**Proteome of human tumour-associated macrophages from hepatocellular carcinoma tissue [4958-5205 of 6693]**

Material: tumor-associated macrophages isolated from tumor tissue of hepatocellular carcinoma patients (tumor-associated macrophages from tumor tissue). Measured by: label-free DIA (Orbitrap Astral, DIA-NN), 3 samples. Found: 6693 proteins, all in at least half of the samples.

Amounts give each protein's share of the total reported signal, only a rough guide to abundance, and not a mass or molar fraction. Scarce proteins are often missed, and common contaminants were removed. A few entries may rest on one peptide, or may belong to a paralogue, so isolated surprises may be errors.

rank	gene_name	protein	abundance (ppm)
4958	AKR1B10	Aldo-keto reductase family 1 member B10	11
4959	MYO18A	Unconventional myosin-XVIIIa	11
4960	XPR1	Solute carrier family 53 member 1	11
4961	POC1B-GALNT4	Polypeptide N-acetylgalactosaminyltransferase	11
4962	TRNAU1AP	tRNA selenocysteine 1-associated protein 1	11
4963	RBM45	RNA-binding protein 45	11
4964	LRWD1	Leucine-rich repeat and WD repeat-containing protein 1	11
4965	RFX2	DNA-binding protein RFX2	11
4966	PIGK	GPI-anchor transamidase	11
4967	MAN1B1	alpha-1,2-Mannosidase	11
4968	ZFYVE26	Zinc finger FYVE domain-containing protein 26	11
4969	DCTN4	Dynactin subunit 4	11
4970	PRKCB	Protein kinase C beta type	11
4971	VMA21	Vacuolar ATPase assembly integral membrane protein VMA21	11
4972	COMMD6	COMM domain-containing protein 6	11
4973	SELENOT	Thioredoxin reductase-like selenoprotein T	11
4974	CCDC22	Coiled-coil domain-containing protein 22	11
4975	KAT8	Histone acetyltransferase KAT8	11
4976	UQCC4	Ubiquinol-cytochrome c reductase complex assembly factor 4	11
4977	RNF7	RING-box protein 2	11
4978	FAM91A1	Protein FAM91A1	11
4979	ZNF24	Zinc finger protein 24	11
4980	DPM3	Dolichol-phosphate mannosyltransferase subunit 3	11
4981	MOB3A	MOB kinase activator 3A	11
4982	WDR17	WD repeat-containing protein 17	11
4983	KLF16	Krueppel-like factor 16	11
4984	LIMK1	LIM domain kinase 1	11
4985	ZHX3	Zinc fingers and homeoboxes protein 3	11
4986	SMIM8	Small integral membrane protein 8	11
4987	ATP6V0A2	V-type proton ATPase 116 kDa subunit a 2	11
4988	HSD17B7	3-keto-steroid reductase/17-beta-hydroxysteroid dehydrogenase 7	11
4989	RPS6KA2	non-specific serine/threonine protein kinase	11
4990	FBXO28	F-box only protein 28	11
4991	MFSD10	Major facilitator superfamily domain-containing protein 10	11
4992	C6orf47	Uncharacterized protein C6orf47	11
4993	IL17RA	Interleukin-17 receptor A	11
4994	GTSF1	Gametocyte-specific factor 1	11
4995	SLC5A3	Sodium/myo-inositol cotransporter	11
4996	A0A087WV05	c-Myc-binding protein	11
4997	PITPNA	Phosphatidylinositol transfer protein alpha isoform	11
4998	COMMD1	COMM domain-containing protein 1	11
4999	POLD3	DNA polymerase delta subunit 3	11
5000	RAB29	Ras-related protein Rab-7L1	11
5001	ISCA1	Iron-sulfur cluster assembly 1 homolog, mitochondrial	11
5002	FUT8	Alpha-(1,6)-fucosyltransferase	11
5003	GFPT2	Glutamine--fructose-6-phosphate aminotransferase [isomerizing] 2	11
5004	RPL17-C18orf32	Large ribosomal subunit protein uL22	11
5005	LRP10	Low-density lipoprotein receptor-related protein 10	11
5006	DCTN6	Dynactin subunit 6	11
5007	NDUFC1	NADH dehydrogenase [ubiquinone] 1 subunit C1, mitochondrial	11
5008	TIGAR	Fructose-2,6-bisphosphatase TIGAR	11
5009	MCUR1	Mitochondrial calcium uniporter regulator 1	11
5010	OGFOD1	Prolyl 3-hydroxylase OGFOD1	11
5011	NIBAN1	Protein Niban 1	11
5012	OTUD4	OTU domain-containing protein 4	11
5013	ARHGAP12	ARHGAP12 protein	11
5014	CRYL1	Lambda-crystallin homolog	11
5015	RFC1	Replication factor C subunit 1	11
5016	EMSY	BRCA2-interacting transcriptional repressor EMSY	11
5017	THUMPD3	tRNA (guanine(6)-N(2))-methyltransferase THUMP3	11
5018	ACAD11	Acyl-CoA dehydrogenase family member 11	11
5019	CADM1	Cell adhesion molecule 1	11
5020	REEP4	Receptor expression-enhancing protein 4	11
5021	ATAD2	ATPase family AAA domain-containing protein 2	11
5022	RGL2	Ral guanine nucleotide dissociation stimulator-like 2	11
5023	CCDC174	Coiled-coil domain-containing protein 174	11
5024	TAOK1	Serine/threonine-protein kinase TAO1	11
5025	PNKD	Probable thioesterase PNKD	11
5026	SLC35F6	Solute carrier family 35 member F6	11
5027	PACC1	Proton-activated chloride channel	11
5028	CASC3	Protein CASC3	11
5029	HMGCR	3-hydroxy-3-methylglutaryl-coenzyme A reductase	11
5030	WDR70	WD repeat-containing protein 70	11
5031	KIAA2013	Uncharacterized protein KIAA2013	11
5032	CORO6	Coronin	11
5033	C6orf120	UPF0669 protein C6orf120	11
5034	LIG1	DNA ligase 1	11
5035	RUFY3	Protein RUFY3	11
5036	PIPSL	Putative PIP5K1A and PSMD4-like protein	11
5037	MAZ	Myc-associated zinc finger protein	11
5038	GALNT7	N-acetylgalactosaminyltransferase 7	11
5039	ERCC4	DNA repair endonuclease XPF	11
5040	TMEM132D	Transmembrane protein 132D	11
5041	MBD4	Methyl-CpG-binding domain protein 4	11
5042	BOD1L1	Biorientation of chromosomes in cell division protein 1-like 1	11
5043	ICMT	Protein-S-isoprenylcysteine O-methyltransferase	11
5044	TCEAL4	Transcription elongation factor A protein-like 4	11
5045	PRKAG1	5'-AMP-activated protein kinase subunit gamma-1	11
5046	DNAH5	Dynein axonemal heavy chain 5	11
5047	STX16-NPEPL1	STX16-NPEPL1 readthrough (NMD candidate)	11
5048	AIFM2	Ferroptosis suppressor protein 1	11
5049	PIP5K1C	Phosphatidylinositol-4-phosphate 5-kinase type 1 gamma	11
5050	VPS18	Vacuolar protein sorting-associated protein 18 homolog	11
5051	CIZ1	Cip1-interacting zinc finger protein	11
5052	POFUT2	GDP-fucose protein O-fucosyltransferase 2	11
5053	NUS1	Dehydrodolichyl diphosphate synthase complex subunit NUS1	11
5054	PKN2	Serine/threonine-protein kinase N2	11
5055	HMBS	Porphobilinogen deaminase	11
5056	SLC7A5	Large neutral amino acids transporter small subunit 1	10
5057	ATL2	Atlastin-2	10
5058	NCF1	Neutrophil cytosol factor 1	10
5059	FAM168B	Myelin-associated neurite-outgrowth inhibitor	10
5060	MACROD1	Mono-ADP ribosylhydrolase 1	10
5061	FURIN	Furin	10
5062	PDCD4	Programmed cell death protein 4	10
5063	SCYL2	SCY1-like protein 2	10
5064	ABCD4	Lysosomal cobalamin transporter ABCD4	10
5065	FERMT2	Fermitin family homolog 2	10
5066	POLD2	DNA polymerase delta subunit 2	10
5067	SCFD2	Sec1 family domain-containing protein 2	10
5068	MSRB2	Methionine-R-sulfoxide reductase B2, mitochondrial	10
5069	WASHC4	WASH complex subunit 4	10
5070	V9GY48	Zinc finger CCCH-type with G patch domain-containing protein	10
5071	OSBPL11	Oxysterol-binding protein-related protein 11	10
5072	JOSD1	Josephin-1	10
5073	ABHD16A	Phosphatidylserine lipase ABHD16A	10
5074	NSMCE2	E3 SUMO-protein ligase NSE2	10
5075	ABCF3	ATP-binding cassette sub-family F member 3	10
5076	TBC1D8B	TBC1 domain family member 8B	10
5077	CCDC43	Coiled-coil domain-containing protein 43	10
5078	MPC1	Mitochondrial pyruvate carrier 1	10
5079	DNAAF10	Dynein axonemal assembly factor 10	10
5080	CIAO2A	Cytosolic iron-sulfur assembly component 2A	10
5081	SHOC2	Leucine-rich repeat protein SHOC-2	10
5082	TANK	TRAF family member-associated NF-kappa-B activator	10
5083	PCGF6	Polycomb group RING finger protein 6	10
5084	CUL3	Cullin-3	10
5085	ZNF830	Zinc finger protein 830	10
5086	SERF2	Small EDRK-rich factor 2	10
5087	UBE2E1	Ubiquitin-conjugating enzyme E2 E1	10
5088	SLC30A3	Probable proton-coupled zinc antiporter SLC30A3	10
5089	RNF26	E3 ubiquitin-protein ligase RNF26	10
5090	DNAJA4	DnaJ homolog subfamily A member 4	10
5091	ODR4	Protein odr-4 homolog	10
5092	SPART	Spartin	10
5093	PCTP	Phosphatidylcholine transfer protein	10
5094	RAB5IF	GEL complex subunit OPTI	10
5095	OPTN	Optineurin	10
5096	PACS1	Phosphofurin acidic cluster sorting protein 1	10
5097	EML3	Echinoderm microtubule-associated protein-like 3	10
5098	OTULINL	Inactive ubiquitin thioesterase OTULINL	10
5099	SSH3	Protein phosphatase Slingshot homolog 3	10
5100	FMC1	Protein FMC1 homolog	10
5101	PRR14	Proline-rich protein 14	10
5102	ARID4B	AT-rich interactive domain-containing protein 4B	10
5103	ABCD3	ATP-binding cassette sub-family D member 3	10
5104	INTS6	Integrator complex subunit 6	10
5105	BRWD3	Bromodomain and WD repeat-containing protein 3	10
5106	DAZAP2	DAZ-associated protein 2	10
5107	RPP14	Ribonuclease P protein subunit p14	10
5108	TFEB	Transcription factor EB	10
5109	SLC25A32	Solute carrier family 25 member 32	10
5110	RFT1	Man(5)GlcNAc(2)-PP-dolichol translocation protein RFT1	10
5111	DAG1	Dystroglycan 1	10
5112	SETD1A	Histone-lysine N-methyltransferase SETD1A	10
5113	ADISSP	Adipose-secreted signaling protein	10
5114	TCF25	Ribosome quality control complex subunit TCF25	10
5115	MYO1A	Unconventional myosin-Ia	10
5116	ARIH2	E3 ubiquitin-protein ligase ARIH2	10
5117	GK2	Glycerol kinase 2	10
5118	RPL29	Large ribosomal subunit protein eL29	10
5119	FN3KRP	Ketosamine-3-kinase	10
5120	SMPD1	Sphingomyelin phosphodiesterase	10
5121	ZBTB2	Zinc finger and BTB domain-containing protein 2	10
5122	MOCS2	Molybdopterin synthase catalytic subunit	10
5123	ACSS2	Acetyl-coenzyme A synthetase, cytoplasmic	10
5124	UBE2NL	Putative ubiquitin-conjugating enzyme E2 N-like	10
5125	SEC62	Translocation protein SEC62	10
5126	RAPGEF6	Rap guanine nucleotide exchange factor 6	10
5127	LILRA1	Leukocyte immunoglobulin-like receptor subfamily A member 1	10
5128	SLC22A8	Organic anion transporter 3	10
5129	MAP2K4	Dual specificity mitogen-activated protein kinase kinase 4	10
5130	FAM234A	Protein FAM234A	10
5131	SPRED2	Sprouty-related, EVH1 domain-containing protein 2	10
5132	TDP1	Tyrosyl-DNA phosphodiesterase 1	10
5133	RDH10	Retinol dehydrogenase 10	10
5134	ELMO2	Engulfment and cell motility protein 2	10
5135	CRYZL1	Quinone oxidoreductase-like protein 1	10
5136	TRMT6	tRNA (adenine(58)-N(1))-methyltransferase non-catalytic subunit TRM6	10
5137	INTS8	Integrator complex subunit 8	10
5138	KLHL7	Kelch-like protein 7	10
5139	LIN7A	Protein lin-7 homolog A	10
5140	SLC12A2	Solute carrier family 12 member 2	10
5141	SGSH	N-sulphoglucosamine sulphohydrolase	10
5142	FOS	Protein c-Fos	10
5143	ABCA1	Phospholipid-transporting ATPase ABCA1	10
5144	RMND1	Required for meiotic nuclear division protein 1 homolog	10
5145	MYO1C	Unconventional myosin-Ic	10
5146	FAM114A2	Protein FAM114A2	10
5147	PSMG2	Proteasome assembly chaperone 2	10
5148	SEC24A	Protein transport protein Sec24A	9.9
5149	OSBPL5	Oxysterol-binding protein-related protein 5	9.9
5150	CCL23	C-C motif chemokine 23	9.9
5151	UBA7	Ubiquitin-like modifier-activating enzyme 7	9.9
5152	ARK2N	Protein ARK2N	9.9
5153	SLCO2B1	Solute carrier organic anion transporter family member 2B1	9.9
5154	MED9	Mediator of RNA polymerase II transcription subunit 9	9.9
5155	NT5C2	Cytosolic purine 5'-nucleotidase	9.9
5156	TMEM87A	Transmembrane protein 87A	9.9
5157	SLC15A4	Solute carrier family 15 member 4	9.9
5158	APOBEC3C	DNA dC->dU-editing enzyme APOBEC-3C	9.9
5159	BORCS5	BLOC-1-related complex subunit 5	9.9
5160	SPIN1	Spindlin-1	9.9
5161	FMR1	Fragile X messenger ribonucleoprotein 1	9.9
5162	DNAI7	Dynein axonemal intermediate chain 7	9.9
5163	ERI1	Exoribonuclease 1	9.9
5164	RPRD1A	Regulation of nuclear pre-mRNA domain-containing protein 1A	9.9
5165	PET117	Protein PET117 homolog, mitochondrial	9.8
5166	POLR3E	DNA-directed RNA polymerase III subunit RPC5	9.8
5167	GTF2H5	General transcription factor IIH subunit 5	9.8
5168	MLF2	Myeloid leukemia factor 2	9.8
5169	EXOC7	Exocyst complex component 7	9.8
5170	HIKESHI	Protein Hikeshi	9.8
5171	ZDHHC5	Palmitoyltransferase ZDHHC5	9.8
5172	FIG4	Polyphosphoinositide phosphatase	9.8
5173	BET1L	BET1-like protein	9.8
5174	TMEM167B	Protein kish-B	9.8
5175	ATXN1	Ataxin-1	9.8
5176	TAF1L	Transcription initiation factor TFIID subunit 1-like	9.8
5177	TSBP1	Testis expressed basic protein 1	9.8
5178	ST6GALNAC4	Alpha-N-acetyl-neuraminyl-2,3-beta-galactosyl-1,3-N-acetyl-galactosaminide alpha-2,6-sialyltransferase	9.8
5179	ZNRF2	E3 ubiquitin-protein ligase ZNRF2	9.8
5180	WWOX	WW domain-containing oxidoreductase	9.8
5181	H2BC5	Histone H2B type 1-D	9.8
5182	DYNLT3	Dynein light chain Tctex-type 3	9.8
5183	PRTN3	Myeloblastin	9.8
5184	NBPF7P	Putative NBPF family member NBPF7	9.7
5185	IFNGR1	Interferon gamma receptor 1	9.7
5186	COG5	Conserved oligomeric Golgi complex subunit 5	9.7
5187	UTP25	U3 small nucleolar RNA-associated protein 25 homolog	9.7
5188	ZNF143	Zinc finger protein 143	9.7
5189	CETN3	Centrin-3	9.7
5190	CDIPT	CDP-diacylglycerol--inositol 3-phosphatidyltransferase	9.7
5191	COQ8B	Atypical kinase COQ8B, mitochondrial	9.7
5192	CCDC83	Coiled-coil domain-containing protein 83	9.7
5193	UGGT2	UDP-glucose:glycoprotein glucosyltransferase 2	9.7
5194	PINX1	PIN2/TERF1-interacting telomerase inhibitor 1	9.7
5195	FADS3	Fatty acid desaturase 3	9.7
5196	PRPSAP1	Phosphoribosyl pyrophosphate synthase-associated protein 1	9.7
5197	C2CD5	C2 domain-containing protein 5	9.7
5198	EHBP1L1	EH domain-binding protein 1-like protein 1	9.7
5199	GPS1	G protein pathway suppressor 1	9.7
5200	AHDC1	Transcription factor Gibbin	9.7
5201	INTS2	Integrator complex subunit 2	9.7
5202	GSK3B	Glycogen synthase kinase-3 beta	9.7
5203	DIAPH2	Protein diaphanous homolog 2	9.7
5204	MTG1	Mitochondrial ribosome-associated GTPase 1	9.7
5205	CARD16	Caspase recruitment domain-containing protein 16	9.7